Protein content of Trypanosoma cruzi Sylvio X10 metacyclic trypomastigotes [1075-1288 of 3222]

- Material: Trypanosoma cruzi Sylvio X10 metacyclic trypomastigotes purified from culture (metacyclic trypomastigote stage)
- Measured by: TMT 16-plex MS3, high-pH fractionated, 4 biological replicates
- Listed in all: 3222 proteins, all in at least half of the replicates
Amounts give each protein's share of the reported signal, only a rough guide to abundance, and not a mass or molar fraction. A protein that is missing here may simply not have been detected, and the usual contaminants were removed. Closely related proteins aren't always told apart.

1075. TCDM_12595 Trans-sialidase  0.02%
1076. Tc00.1047053506895.10 Band 7 domain-containing protein  0.02%
1077. Tc00.1047053504181.20 40S ribosomal protein S23, putative  0.02%
1078. C4B63_21g60 Uncharacterized protein  0.02%
1079. C3747_44g149 Ancestral coatomer element 1 Sec16/Sec31 domain-containing protein  0.02%
1080. Tc00.1047053511857.10 Leucine-rich repeat protein (LRRP)  0.02%
1081. C4B63_70g572c Putative cytochrome b5  0.02%
1082. C3747_83g99 Putative heat shock protein DNAJ  0.02%
1083. C3747_29g225 AP-1 complex subunit gamma  0.02%
1084. TCDM_05507 Uncharacterized protein  0.02%
1085. C4B63_60g174 adenylate kinase  0.02%
1086. C3747_103g120 Flagellum attachment zone protein 14  0.02%
1087. TCDM_02885 Phosphoribosylpyrophosphate synthetase  0.02%
1088. Tc00.1047053508785.10 Metaxin glutathione S-transferase domain-containing protein  0.02%
1089. C4B63_78g25 Nucleoplasmin-like domain-containing protein  0.019%
1090. C4B63_22g183 Uncharacterized protein  0.019%
1091. Tc00.1047053506435.420 EF-hand domain-containing protein  0.019%
1092. TCDM_01302 Uncharacterized protein  0.019%
1093. C4B63_48g114 MORN repeat-containing protein  0.019%
1094. TCDM_01363 Inosine/uridine-preferring nucleoside hydrolase domain-containing protein  0.019%
1095. C4B63_57g88 rRNA 2'-O-methyltransferase fibrillarin  0.019%
1096. C4B63_102g43 Hypoxanthine phosphoribosyltransferase  0.019%
1097. Tc00.1047053509683.70 Outer arm dynein-like, putative  0.019%
1098. MOQ_000339 Malic enzyme  0.019%
1099. TCDM_09445 protein-serine/threonine phosphatase  0.019%
1100. C3747_37g232 Putative ras-related protein RAB5B  0.019%
1101. TCDM_03998 (d)CMP kinase  0.019%
1102. ECC02_004702 Ribosomal protein S6 NPH2/RS6-like protein  0.019%
1103. C4B63_27g211 Uncharacterized protein  0.019%
1104. TCDM_02875 Mitochondrial RNA binding complex 1 subunit  0.019%
1105. Tc00.1047053510355.269 Cytochrome b5, putative  0.019%
1106. TCDM_10151 Mitochondrial RNA binding protein  0.019%
1107. C4B63_236g18 Protein kinase A regulatory subunit  0.019%
1108. C4B63_284g5 Putative antigenic protein  0.019%
1109. C4B63_44g169 GOLD domain-containing protein  0.019%
1110. TCDM_08209 Uncharacterized protein  0.019%
1111. ECC02_006224 Sialidase domain-containing protein  0.019%
1112. C4B63_13g160 Putative 6-phosphofructo-2-kinase/fructose-2,6-bisphosphatase, putative  0.019%
1113. C4B63_10g436 Band 7 domain-containing protein  0.019%
1114. TCDM_07303 SET domain-containing protein  0.019%
1115. C4B63_69g318c Uncharacterized protein  0.019%
1116. C4B63_7g428 Uncharacterized protein  0.019%
1117. Tc00.1047053506559.380 Centrin, putative  0.019%
1118. C4B63_72g79 Putative inositol 5-phosphatase 1  0.019%
1119. C4B63_69g19 Exopolyphosphatase  0.019%
1120. TCDM_02089 Uncharacterized protein  0.019%
1121. C3747_1g188 Non-canonical E2 ubiquitin-conjugating enzyme C-terminal domain-containing protein  0.019%
1122. TCDM_02308 UDP-galactopyranose mutase  0.019%
1123. TCDM_01624 Phosphoribosylpyrophosphate synthetase  0.019%
1124. C4B63_2g85 Autophagy-related protein 24  0.019%
1125. TCDM_09818 Fe2OG dioxygenase domain-containing protein  0.019%
1126. C3747_139g48 Putative 40S ribosomal protein S9  0.019%
1127. C4B63_6g572 Putative 5'-3' exoribonuclease A  0.019%
1128. C3747_252g6 TerD domain-containing protein  0.018%
1129. P26795 Large ribosomal subunit protein P2-B  0.018%
1130. TCDM_00560 Methionine aminopeptidase  0.018%
1131. C3747_33g165 Leishmanolysin-like peptidase  0.018%
1132. Tc00.1047053511047.40 NADH-cytochrome b5 reductase  0.018%
1133. C4B63_42g187 Uncharacterized protein  0.018%
1134. A0A1L3ITQ0 Surface antigen GP90  0.018%
1135. ECC02_004874 EF-hand domain-containing protein  0.018%
1136. TCDM_05074 Coatomer subunit epsilon  0.018%
1137. TCDM_01575 ATP synthase regulation protein NCA2  0.018%
1138. MOQ_000477 Uncharacterized protein  0.018%
1139. C4B63_56g88 C2HC/C3H-type domain-containing protein  0.018%
1140. C3747_4g773 adenine phosphoribosyltransferase  0.018%
1141. Q9NB56 Cruzipain  0.018%
1142. TCDM_02281 Short-chain dehydrogenase  0.018%
1143. C4B63_2g795 Putative chaperone DNAJ protein  0.018%
1144. C4B63_6g532 Saccharopine dehydrogenase NADP binding domain-containing protein  0.018%
1145. Tc00.1047053508693.20 DNA topoisomerase I  0.018%
1146. C4B63_24g304 J domain-containing protein  0.018%
1147. TCDM_08178 Lysine--tRNA ligase  0.018%
1148. TCDM_07304 Uracil phosphoribosyltransferase  0.018%
1149. C4B63_35g179 Protein tyrosine phosphatase PRL-1  0.018%
1150. C4B63_241g7 Putative ribonuclease inhibitor-like protein  0.018%
1151. GalE UDP-glucose 4-epimerase  0.018%
1152. C4B63_148g33 Uncharacterized protein  0.018%
1153. Tc00.1047053507167.80 Trans-sialidase, putative  0.018%
1154. TCDM_01002 Serine/threonine protein phosphatase 2A regulatory subunit  0.018%
1155. C4B63_42g178 histidine--tRNA ligase  0.018%
1156. C4B63_127g35 Putative peptidase  0.018%
1157. TCDM_12876 Kinesin  0.018%
1158. C4B63_2g551 Eukaryotic translation initiation factor 4E-1  0.018%
1159. C4B63_21g109 Uncharacterized protein  0.018%
1160. TCDM_01225 Dolichol-phosphate mannosyltransferase subunit 1  0.018%
1161. TCDM_06989 U-box domain-containing protein  0.018%
1162. MOQ_001404 Cullin 2, putative  0.018%
1163. TCDM_02918 Dispersed protein family protein 1 (DGF-1)  0.018%
1164. Tc00.1047053503395.50 40S ribosomal protein S12  0.018%
1165. C4B63_17g73 Protein phosphatase methylesterase 1  0.018%
1166. C4B63_63g81 Protein transport protein SEC23  0.018%
1167. C4B63_462g10 Putative glutamamyl carboxypeptidase  0.018%
1168. C4B63_25g185 Putative ATP-dependent RNA helicase  0.018%
1169. C4B63_148g25 Chaperonin HSP60, mitochondrial  0.018%
1170. C4B63_58g59 CHAT domain-containing protein  0.018%
1171. Tc00.1047053508707.224 Tubulin-specific chaperone A  0.018%
1172. C3747_257g6 Poly(A) polymerase  0.018%
1173. TCDM_08331 ABC transporter  0.018%
1174. TCDM_06077 Kinetoplast DNA-associated protein  0.018%
1175. C3747_4g735 Leucine-rich repeat protein (LRRP)  0.018%
1176. ECC02_000533 Ubiquitin-like domain-containing protein  0.018%
1177. TCDM_00103 Retrotransposon hot spot (RHS) protein  0.018%
1178. C4B63_26g206 glutamine--tRNA ligase  0.018%
1179. TCDM_01341 Transmembrane protein  0.018%
1180. TCDM_00673 Uncharacterized protein  0.018%
1181. C4B63_2g4 ubiquitinyl hydrolase 1  0.018%
1182. C4B63_69g57c Thioredoxin  0.017%
1183. C4B63_15g15 dolichyl-diphosphooligosaccharide--protein glycotransferase  0.017%
1184. C4B63_12g294 Putative intraflagellar transport protein A1  0.017%
1185. C3747_69g187 Putative dynein arm light chain  0.017%
1186. PEPM phosphoenolpyruvate mutase  0.017%
1187. C4B63_2g223 Uncharacterized protein  0.017%
1188. TCDM_01846 Uncharacterized protein  0.017%
1189. Tc00.1047053504057.97 Suppressive immunomodulating factor  0.017%
1190. Tc00.1047053509429.100 PITH domain-containing protein  0.017%
1191. C3747_115g134 Uncharacterized protein  0.017%
1192. C4B63_40g127 Uncharacterized protein  0.017%
1193. TCDM_04830 Nucleoporin NSP1-like C-terminal domain-containing protein  0.017%
1194. C4B63_30g193 Damage-control phosphatase ARMT1-like metal-binding domain-containing protein  0.017%
1195. TCDM_14229 DNA-directed RNA polymerase II/III subunit  0.017%
1196. C4B63_45g230 MPN domain-containing protein  0.017%
1197. TCDM_03752 Vacuolar transporter chaperone 4  0.017%
1198. ECC02_006509 Uncharacterized protein  0.017%
1199. C4B63_2g436 Present in the outer mitochondrial membrane proteome 11  0.017%
1200. cha Chagasin  0.017%
1201. C4B63_14g188 Uncharacterized protein  0.017%
1202. TCDM_02035 Nucleoporin  0.017%
1203. TCDM_12557 N-acetyltransferase domain-containing protein  0.017%
1204. C4B63_38g167 Putative spermidine synthase  0.017%
1205. C4B63_4g322 Putative tubulin cofactor C domain-containing protein RP2  0.017%
1206. C4B63_243g12 Vta1/callose synthase N-terminal domain-containing protein  0.017%
1207. TCDM_06958 Thioredoxin-like fold domain-containing protein  0.017%
1208. C4B63_230g26 Threonylcarbamoyl-AMP synthase  0.017%
1209. TCDM_04007 Protein phosphatase  0.017%
1210. TCDM_07270 Leucine-rich repeat protein  0.017%
1211. Tc00.1047053511727.160 RRM domain-containing protein  0.017%
1212. TCDM_06071 3-ketoacyl-CoA reductase  0.017%
1213. TCDM_14300 Uncharacterized protein  0.017%
1214. C4B63_16g163 Pyridoxal phosphate homeostasis protein  0.017%
1215. C4B63_2g816 Uncharacterized protein  0.017%
1216. ECC02_001915 Intraflagellar transport protein 57/55  0.017%
1217. C4B63_21g33 Small GTP-binding protein Rab7  0.017%
1218. TCDM_08190 Uncharacterized protein  0.017%
1219. C3747_228g36 Putative P-type H+-ATPase  0.017%
1220. C4B63_350g3 Putative glutamamyl carboxypeptidase  0.017%
1221. C3747_261g20 Uncharacterized protein  0.017%
1222. TCDM_09440 Poly(A) export protein  0.017%
1223. C4B63_20g226 Importin N-terminal domain-containing protein  0.017%
1224. ECC02_013532 Sialidase domain-containing protein  0.017%
1225. TCDM_02504 WW domain-containing protein  0.017%
1226. C4B63_8g48 Putative dynein arm light chain  0.017%
1227. C3747_111g160 LIM zinc-binding domain-containing protein  0.017%
1228. C3747_71g797c Heat shock factor binding protein 1  0.017%
1229. Tc00.1047053504867.40 Acetyltransferase, putative  0.017%
1230. C4B63_102g38 Putative plectin  0.017%
1231. TCDM_03448 Protein kinase domain-containing protein  0.017%
1232. C4B63_6g500 Putative dynein heavy chain  0.017%
1233. C4B63_81g98 Uncharacterized protein  0.017%
1234. C3747_14g96 Uncharacterized protein  0.017%
1235. C4B63_144g24 Putative monothiol glutaredoxin  0.017%
1236. TCDM_00683 MIF4G domain-containing protein  0.017%
1237. TCDM_04570 Serine/threonine-protein phosphatase  0.017%
1238. C4B63_4g128 Flagellum attachment zone protein 9  0.017%
1239. Tc00.1047053507053.140 Uncharacterized protein  0.017%
1240. Tc00.1047053508303.4 E2 ubiquitin-conjugating enzyme  0.017%
1241. TCDM_02958 Membrane associated protein  0.017%
1242. TCDM_00045 Transmembrane protein  0.017%
1243. C3747_16g216 Uncharacterized protein  0.017%
1244. C4B63_116g14 Uncharacterized protein  0.017%
1245. C4B63_116g22 C3H1-type domain-containing protein  0.016%
1246. C4B63_9g521 Uncharacterized protein  0.016%
1247. C4B63_43g125 Putative centromere/microtubule binding protein cbf5  0.016%
1248. C4B63_25g229 Uncharacterized protein  0.016%
1249. TCDM_01857 Serine-threonine dehydratase  0.016%
1250. C3747_4g703 Glutathione peroxidase  0.016%
1251. TCDM_04471 C3H1-type domain-containing protein  0.016%
1252. TCDM_05710 Uncharacterized protein  0.016%
1253. C3747_109g159 PUM-HD domain-containing protein  0.016%
1254. C3747_120g594c Uncharacterized protein  0.016%
1255. C4B63_18g305 Putative ADP-ribosylation factor-like protein  0.016%
1256. C3747_11g335 J domain-containing protein  0.016%
1257. C4B63_21g264 Protein transport protein SEC23  0.016%
1258. C4B63_40g106 AP-3 complex subunit beta  0.016%
1259. C4B63_31g265 Dihydroorotate dehydrogenase (fumarate)  0.016%
1260. C4B63_46g27 AAA+ ATPase domain-containing protein  0.016%
1261. TCDM_00817 Uncharacterized protein  0.016%
1262. Tc00.1047053509231.23 Uncharacterized protein  0.016%
1263. Tc00.1047053510043.59 Uncharacterized protein  0.016%
1264. C4B63_39g354 EF-hand domain-containing protein  0.016%
1265. ECC02_009756 Long-chain-fatty-acid-CoA ligase protein  0.016%
1266. C4B63_164g14 Putative trans-sialidase, Group II  0.016%
1267. C4B63_35g116 N-terminal region of Chorein, a TM vesicle-mediated sorter family protein  0.016%
1268. C4B63_33g143 Putative SPFH domain / Band 7 family protein  0.016%
1269. C4B63_4g383 Diphosphomevalonate decarboxylase  0.016%
1270. C3747_63g35 serine O-acetyltransferase  0.016%
1271. TCDM_04674 Vacuolar protein sorting-associated protein 35  0.016%
1272. C3747_9g147 Kinesin  0.016%
1273. C3747_155g32 RNA-binding protein NOB1  0.016%
1274. TCDM_00500 t-SNARE coiled-coil homology domain-containing protein  0.016%
1275. C4B63_2g553 BRO1 domain-containing protein  0.016%
1276. TCDM_00263 Uncharacterized protein  0.016%
1277. TCDM_11146 Proteasome 26S non-ATPase subunit 9  0.016%
1278. Tc00.1047053506263.10 D-isomer specific 2-hydroxyacid dehydrogenase-protein, putative  0.016%
1279. Tc00.1047053507019.80 PDZ domain-containing protein  0.016%
1280. C4B63_13g297 Putative Axonemal inner arm dynein light chain  0.016%
1281. TCDM_10080 Obg-like ATPase 1  0.016%
1282. C3747_4g682 Glucosidase 2 subunit beta  0.016%
1283. TCDM_03990 Monooxygenase  0.016%
1284. Tc00.1047053511289.59 HTH cro/C1-type domain-containing protein  0.016%
1285. Tc00.1047053508153.180 aspartyl aminopeptidase  0.016%
1286. Tc00.1047053511277.240 V-type proton ATPase subunit C  0.016%
1287. TCDM_00902 Clathrin coat assembly protein  0.016%
1288. TCDM_08498 Ubiquitin-like domain-containing protein  0.016%